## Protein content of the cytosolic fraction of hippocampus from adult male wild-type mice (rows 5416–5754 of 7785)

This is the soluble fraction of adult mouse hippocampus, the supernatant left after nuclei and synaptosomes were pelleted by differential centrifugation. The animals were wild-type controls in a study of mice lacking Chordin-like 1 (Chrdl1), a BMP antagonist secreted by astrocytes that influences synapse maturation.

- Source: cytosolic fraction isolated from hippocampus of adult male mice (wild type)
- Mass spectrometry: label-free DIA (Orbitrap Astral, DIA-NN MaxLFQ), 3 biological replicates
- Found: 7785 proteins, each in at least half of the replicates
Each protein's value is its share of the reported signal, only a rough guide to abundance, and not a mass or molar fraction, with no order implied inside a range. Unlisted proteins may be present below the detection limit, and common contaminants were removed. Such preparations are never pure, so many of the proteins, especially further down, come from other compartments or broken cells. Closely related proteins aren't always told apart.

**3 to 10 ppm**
Ccnyl1 (Cyclin-Y-like protein 1); Clstn2 (Calsyntenin-2); Gosr1 (Golgi SNAP receptor complex member 1); Kcna6 (Potassium voltage-gated channel subfamily A member 6); Trim37 (E3 ubiquitin-protein ligase TRIM37).

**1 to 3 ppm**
Abca7 (ATP-binding cassette sub-family A member 7); Abhd17a (Alpha/beta hydrolase domain-containing protein 17A); Abhd8 (Protein ABHD8); Acad11 (Acyl-CoA dehydrogenase family member 11); Acox3 (Peroxisomal acyl-coenzyme A oxidase 3); Acvr1b (Activin receptor type-1B); Adgrb2 (Adhesion G protein-coupled receptor B2); Adgrb3 (Adhesion G protein-coupled receptor B3); Adgrg1 (Adhesion G-protein coupled receptor G1); Afap1 (Actin filament-associated protein 1); Agt (Angiotensinogen); Aifm2 (Ferroptosis suppressor protein 1); Ak6 (Adenylate kinase isoenzyme 6); Akap6; Aldh3b1 (Aldehyde dehydrogenase family 3 member B1); Alpl (Alkaline phosphatase, tissue-nonspecific isozyme); Ambra1 (Activating molecule in BECN1-regulated autophagy protein 1).
Amz2 (Archaemetzincin-2); Ankle2 (Ankyrin repeat and LEM domain-containing protein 2); Ankrd44 (Serine/threonine-protein phosphatase 6 regulatory ankyrin repeat subunit B); Ankrd46 (Ankyrin repeat domain-containing protein 46); Ankrd52 (Serine/threonine-protein phosphatase 6 regulatory ankyrin repeat subunit C); Apob (Apolipoprotein B-100); Arap2 (Arf-GAP with Rho-GAP domain, ANK repeat and PH domain-containing protein 2); Atg2a (Autophagy-related protein 2 homolog A); Atrn (Attractin); Atrnl1 (Attractin-like protein 1); B2m (Beta-2-microglobulin); B3glct (Beta-1,3-glucosyltransferase); Baiap3 (BAI1-associated protein 3); Bckdhb (2-oxoisovalerate dehydrogenase subunit beta, mitochondrial); Bltp3a; Bok (Bcl-2-related ovarian killer protein); Borcs6 (BLOC-1-related complex subunit 6).
C1ql2 (Complement C1q-like protein 2); Ca11 (Carbonic anhydrase-related protein 11); Cacng2 (Voltage-dependent calcium channel gamma-2 subunit); Camta1 (Calmodulin-binding transcription activator 1); Capn7 (Calpain-7); Casc3 (Protein CASC3); Caskin2 (Caskin-2); Casp6 (Caspase-6); Ccdc28a; Ccp110 (Centriolar coiled-coil protein of 110 kDa); Cd109 (CD109 antigen); Cd2ap (CD2-associated protein); Cdh9 (Cadherin-9); Cdk4 (Cyclin-dependent kinase 4); Cep97 (Centrosomal protein of 97 kDa); Cers4 (Ceramide synthase 4); Chka (Choline kinase alpha).
Chlsn (Cholesin); Chn2 (Beta-chimaerin); Chst2 (Carbohydrate sulfotransferase 2); Cisd3 (CDGSH iron-sulfur domain-containing protein 3, mitochondrial); Clcc1 (Chloride channel CLIC-like protein 1); Clcn2 (Chloride channel protein 2); Clcn7 (H(+)/Cl(-) exchange transporter 7); Cldn1 (Claudin-1); Cldn10 (Claudin-10); Clk3 (Dual specificity protein kinase CLK3); Cmss1 (Protein CMSS1); Cnnm2 (Metal transporter CNNM2); Cnnm3 (Metal transporter CNNM3); Cnot4 (CCR4-NOT transcription complex subunit 4); Cobll1 (Cordon-bleu protein-like 1); Commd6 (COMM domain-containing protein 6); Coq10a.
Coq8a (Atypical kinase COQ8A, mitochondrial); Cpne8 (Copine-8); Csmd1 (CUB and sushi domain-containing protein 1); Cstf3 (Cleavage stimulation factor subunit 3); Ctnnal1 (Alpha-catulin); Ctr9 (RNA polymerase-associated protein CTR9 homolog); Ctu1 (Cytoplasmic tRNA 2-thiolation protein 1); Custos (Protein CUSTOS); Cxadr (Coxsackievirus and adenovirus receptor homolog); Cybc1 (Cytochrome b-245 chaperone 1); Cyp2j9; D17h6s53e (Uncharacterized protein C6orf47 homolog); Dbh (Dopamine beta-hydroxylase); Dcaf1 (DDB1- and CUL4-associated factor 1); Dcaf12l1 (DDB1- and CUL4-associated factor 12-like protein 1); Dcun1d5 (DCN1-like protein 5); Degs1 (Sphingolipid delta(4)-desaturase DES1).
Dennd5a (DENN domain-containing protein 5A); Dhcr24 (Delta(24)-sterol reductase); Dhfr (Dihydrofolate reductase); Dixdc1 (Dixin); Dnajc19 (Mitochondrial import inner membrane translocase subunit TIM14); Dner (Delta and Notch-like epidermal growth factor-related receptor); Dpy30 (Protein dpy-30 homolog); Ecd (Protein ecdysoneless homolog); Eeig2 (EEIG family member 2); Egln1 (Egl nine homolog 1); Ei24 (Etoposide-induced protein 2.4); Emc4 (ER membrane protein complex subunit 4); Epha6 (Ephrin type-A receptor 6); Ephb6 (Ephrin type-B receptor 6); Ercc1 (DNA excision repair protein ERCC-1); Ercc4 (DNA repair endonuclease XPF); Erg28 (Ergosterol biosynthetic protein 28 homolog).
Fads1 (Acyl-CoA (8-3)-desaturase); Fam117b (Protein FAM117B); Fam135b (Protein FAM135B); Far1 (Fatty acyl-CoA reductase 1); Fbxo4 (F-box only protein 4); Fbxw2 (F-box/WD repeat-containing protein 2); Fdft1 (Squalene synthase); Fdxr (NADPH:adrenodoxin oxidoreductase, mitochondrial); Fgd1 (FYVE, RhoGEF and PH domain-containing protein 1); Fhod3 (FH1/FH2 domain-containing protein 3); Flt1 (Vascular endothelial growth factor receptor 1); Frs2 (Fibroblast growth factor receptor substrate 2); Frzb (Secreted frizzled-related protein 3); Fuca2 (Plasma alpha-L-fucosidase); Fv1 (Friend virus susceptibility protein 1); Galnt17 (Polypeptide N-acetylgalactosaminyltransferase 17); Gar1 (H/ACA ribonucleoprotein complex subunit 1).
Gatm (Glycine amidinotransferase, mitochondrial); Gfra1 (GDNF family receptor alpha-1); Ggh (Gamma-glutamyl hydrolase); Golm2 (Protein GOLM2); Gpatch8 (G patch domain-containing protein 8); GPI; Gpkow (G-patch domain and KOW motifs-containing protein); Gpn1 (GPN-loop GTPase 1); Grik2 (Glutamate receptor ionotropic, kainate 2); Gskip (GSK3B-interacting protein); Gtf3c1 (General transcription factor 3C polypeptide 1); H6pd (GDH/6PGL endoplasmic bifunctional protein); Hars2 (Histidine--tRNA ligase, mitochondrial); Hdac1 (Histone deacetylase 1); Heca; Herc3; Higd1a (HIG1 domain family member 1A, mitochondrial).
Hpf1 (Histone PARylation factor 1); Iap; Ift57 (Intraflagellar transport protein 57 homolog); Ift88 (Intraflagellar transport protein 88 homolog); Ighg2c; Insr (Insulin receptor); Ints7 (Integrator complex subunit 7); Islr2 (Immunoglobulin superfamily containing leucine-rich repeat protein 2); Ivns1abp (Influenza virus NS1A-binding protein homolog); Jmjd6 (Bifunctional arginine demethylase and lysyl-hydroxylase JMJD6); Kank4 (KN motif and ankyrin repeat domain-containing protein 4); Kat7 (Histone acetyltransferase KAT7); Kcnc3 (Voltage-gated potassium channel KCNC3); Kcnj4 (Inward rectifier potassium channel 4); Kcnt2 (Potassium channel subfamily T member 2); Kctd9 (BTB/POZ domain-containing protein KCTD9); Kdm5c (Lysine-specific demethylase 5C).
Larp4 (La-related protein 4); Lgals8 (Galectin-8); Lhfpl2 (LHFPL tetraspan subfamily member 2 protein); Lmf1 (Lipase maturation factor 1); Lpar1 (Lysophosphatidic acid receptor 1); Lratd1 (Protein LRATD1); Lrrc58 (Leucine-rich repeat-containing protein 58); Lrrc75a (Leucine-rich repeat-containing protein 75A); Lrrc8b (Volume-regulated anion channel subunit LRRC8B); Lrrfip2 (Leucine-rich repeat flightless-interacting protein 2); Lrtm2 (Leucine-rich repeat and transmembrane domain-containing protein 2); Mad1l1 (Mitotic spindle assembly checkpoint protein MAD1); Mad2l1 (Mitotic spindle assembly checkpoint protein MAD2A); Magee1 (Melanoma-associated antigen E1); Maneal (Glycoprotein endo-alpha-1,2-mannosidase-like protein); Map3k20 (Mitogen-activated protein kinase kinase kinase 20); Mars2 (Methionine--tRNA ligase, mitochondrial).
Mblac1 (Metallo-beta-lactamase domain-containing protein 1); Mcoln1 (Mucolipin-1); Mdga2 (MAM domain-containing glycosylphosphatidylinositol anchor protein 2); Mia2 (Melanoma inhibitory activity protein 2); Miga2 (Mitoguardin 2); Mlip (Muscular LMNA-interacting protein); Mrpl12 (Large ribosomal subunit protein bL12m); Mrpl19 (Large ribosomal subunit protein bL19m); Mrpl22 (Large ribosomal subunit protein uL22m); Mrpl24 (Large ribosomal subunit protein uL24m); Mrpl28 (Large ribosomal subunit protein bL28m); Mrpl37 (Large ribosomal subunit protein mL37); Mrpl46 (Large ribosomal subunit protein mL46); Mrps25 (Small ribosomal subunit protein mS25); Mrps27 (Small ribosomal subunit protein mS27); Mrps33 (Small ribosomal subunit protein mS33); Mrps34 (Small ribosomal subunit protein mS34).
Mrps9 (Small ribosomal subunit protein uS9m); Msmo1 (Methylsterol monooxygenase 1); Mtmr10 (Myotubularin-related protein 10); Mtmr4 (Phosphatidylinositol-3,5-bisphosphate 3-phosphatase MTMR4); Mylk (Myosin light chain kinase, smooth muscle); Nat10 (RNA cytidine acetyltransferase); Ncoa5 (Nuclear receptor coactivator 5); Ndor1 (NADPH-dependent diflavin oxidoreductase 1); Nectin3 (Nectin-3); Neurl4 (Neuralized-like protein 4); Nop10 (H/ACA ribonucleoprotein complex subunit 3); Npc2 (NPC intracellular cholesterol transporter 2); Nptx2 (Neuronal pentraxin-2); Nt5dc2; Nubpl (Iron-sulfur cluster transfer protein NUBPL); Nudt16l1 (Tudor-interacting repair regulator protein); Nudt19 (Acyl-coenzyme A diphosphatase NUDT19).
Nup54 (Nuclear pore complex protein Nup54); Nxn (Nucleoredoxin); Ogfod2 (2-oxoglutarate and iron-dependent oxygenase domain-containing protein 2); Osbpl7; P2rx7 (P2X purinoceptor 7); Pam16 (Mitochondrial import inner membrane translocase subunit TIM16); Pard6a (Partitioning defective 6 homolog alpha); Paxbp1 (PAX3- and PAX7-binding protein 1); Pcdhgb7; Pcmtd2 (Protein-L-isoaspartate O-methyltransferase domain-containing protein 2); Pfkfb4 (6-phosphofructo-2-kinase/fructose-2,6-bisphosphatase 4); Pgam5 (Serine/threonine-protein phosphatase PGAM5, mitochondrial); Phf6 (PHD finger protein 6); Pias1 (E3 SUMO-protein ligase PIAS1); Pias2 (E3 SUMO-protein ligase PIAS2); Pik3c2a (Phosphatidylinositol 4-phosphate 3-kinase C2 domain-containing subunit alpha); Plek (Pleckstrin).
Plekhm3 (Pleckstrin homology domain-containing family M member 3); Plscr3 (Phospholipid scramblase 3); Pnpla8 (Calcium-independent phospholipase A2-gamma); Polr2a (DNA-directed RNA polymerase II subunit RPB1); Polr2g (DNA-directed RNA polymerase II subunit RPB7); Polr3c (DNA-directed RNA polymerase III subunit RPC3); Ppfibp2 (Liprin-beta-2); Ppp1r8 (Nuclear inhibitor of protein phosphatase 1); Ptp4a1 (Protein tyrosine phosphatase type IVA 1); Ptpn2 (Tyrosine-protein phosphatase non-receptor type 2); Ptpn4 (Tyrosine-protein phosphatase non-receptor type 4); Qrsl1 (Glutamyl-tRNA(Gln) amidotransferase subunit A, mitochondrial); R3hdm1; Rab11a (Ras-related protein Rab-11A); Rab11fip3 (Rab11 family-interacting protein 3); Rabl2 (Rab-like protein 2A); Ralgapa2 (Ral GTPase-activating protein subunit alpha-2).
Rbl2 (Retinoblastoma-like protein 2); Rcbtb2 (RCC1 and BTB domain-containing protein 2); Rcc1 (Regulator of chromosome condensation); Rcor1 (REST corepressor 1); Retreg1 (Reticulophagy regulator 1); Rhof (Rho-related GTP-binding protein RhoF); Rit1 (GTP-binding protein Rit1); Rnf157 (E3 ubiquitin ligase Rnf157); Rnf216 (E3 ubiquitin-protein ligase RNF216); Rusc2 (AP-4 complex accessory subunit RUSC2); Rwdd4 (RWD domain-containing protein 4); Samd1 (Sterile alpha motif domain-containing protein 1); Sanbr (SANT and BTB domain regulator of class switch recombination); Scn1a (Sodium channel protein type 1 subunit alpha); Scn3a (Sodium channel protein type 3 subunit alpha); Scn3b (Sodium channel regulatory subunit beta-3); Scn8a (Sodium channel protein type 8 subunit alpha).
Sema4a (Semaphorin-4A); Sema6b (Semaphorin-6B); Shisa9 (Protein shisa-9); Sik2 (Serine/threonine-protein kinase SIK2); Sipa1l2 (Signal-induced proliferation-associated 1-like protein 2); Slc18a3 (Vesicular acetylcholine transporter); Slc20a1 (Sodium-dependent phosphate transporter 1); Slc25a14 (Brain mitochondrial carrier protein 1); Slc35f1 (Solute carrier family 35 member F1); Slc45a1 (Proton-associated sugar transporter A); Slc5a3 (Sodium/myo-inositol cotransporter); Slc6a15 (Sodium-dependent neutral amino acid transporter B(0)AT2); Slitrk3 (SLIT and NTRK-like protein 3); Smad5 (Mothers against decapentaplegic homolog 5); Smarcal1 (SWI/SNF-related matrix-associated actin-dependent regulator of chromatin subfamily A-like protein 1); Smarce1 (SWI/SNF-related matrix-associated actin-dependent regulator of chromatin subfamily E member 1); Smg6 (Telomerase-binding protein EST1A).
Smn1 (Survival motor neuron protein); Smndc1 (Survival of motor neuron-related-splicing factor 30); Smpd4 (Sphingomyelin phosphodiesterase 4); Smpdl3b (Acid sphingomyelinase-like phosphodiesterase 3b); Smug1 (Single-strand selective monofunctional uracil DNA glycosylase); Snx14 (Sorting nexin-14); Snx19 (Sorting nexin-19); Snx33 (Sorting nexin-33); Sorbs3 (Vinexin); Spcs1 (Signal peptidase complex subunit 1); Sptlc1 (Serine palmitoyltransferase 1); Srek1 (Splicing regulatory glutamine/lysine-rich protein 1); Stx2 (Syntaxin-2); Syt6 (Synaptotagmin-6); Taok3 (Serine/threonine-protein kinase TAO3); Tars2 (Threonine--tRNA ligase, mitochondrial); Tax1bp3 (Tax1-binding protein 3).
Tbc1d19; Tdrd3 (Tudor domain-containing protein 3); Tfcp2 (Alpha-globin transcription factor CP2); Tfe3 (Transcription factor E3); Tgoln1 (Trans-Golgi network integral membrane protein 1); Thada (tRNA (32-2'-O)-methyltransferase regulator THADA); Timm8b (Mitochondrial import inner membrane translocase subunit Tim8 B); Timp2 (Metalloproteinase inhibitor 2); Tmem119 (Transmembrane protein 119); Tmem151a (Transmembrane protein 151A); Tmem47 (Transmembrane protein 47); Tmem50b (Transmembrane protein 50B); Tmem62 (Transmembrane protein 62); Tmub1 (Transmembrane and ubiquitin-like domain-containing protein 1); Toe1 (Target of EGR1 protein 1); Traf2 (TNF receptor-associated factor 2); Trim25 (E3 ubiquitin/ISG15 ligase TRIM25).
Trmt10a (tRNA methyltransferase 10 homolog A); Trmt10c (tRNA methyltransferase 10 homolog C); Trpc4 (Short transient receptor potential channel 4); Trrap (Transformation/transcription domain-associated protein); Tspo (Translocator protein); Ttyh2 (Protein tweety homolog 2); Tut1 (Speckle targeted PIP5K1A-regulated poly(A) polymerase); Tyro3 (Tyrosine-protein kinase receptor TYRO3); Ubap2 (Ubiquitin-associated protein 2); Ube3b (Ubiquitin-protein ligase E3B); Ubr7 (Putative E3 ubiquitin-protein ligase UBR7); Ubxn2a (UBX domain-containing protein 2A); Upf3b; Uqcc2 (Ubiquinol-cytochrome c reductase complex assembly factor 2); Usp29 (Ubiquitin carboxyl-terminal hydrolase 29); Usp33 (Ubiquitin carboxyl-terminal hydrolase 33); Vav3 (Guanine nucleotide exchange factor VAV3).
Vezt (Vezatin); Vhl (von Hippel-Lindau disease tumor suppressor); Xxylt1 (Xyloside xylosyltransferase 1); Xylb (Xylulose kinase); Zap70 (Tyrosine-protein kinase ZAP-70); Zbtb11 (Zinc finger and BTB domain-containing protein 11); Zdhhc5 (Palmitoyltransferase ZDHHC5); Zfand1 (AN1-type zinc finger protein 1); Zfand6 (AN1-type zinc finger protein 6); Zfp871; Znhit2 (Zinc finger HIT domain-containing protein 2).